Title: SP1, Sp1 transcription factor, Sus scrofa

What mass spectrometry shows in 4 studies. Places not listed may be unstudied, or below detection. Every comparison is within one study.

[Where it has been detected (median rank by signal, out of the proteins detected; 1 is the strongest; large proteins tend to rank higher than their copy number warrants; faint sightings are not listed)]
  granulosa cells	#1300 of 4300 (1 study)
  pancreas	#4000 of 6000 (1 study)
  lung	#4200 of 6100 (1 study)
  pancreatic ductal organoids	#5200 of 8300 (1 study)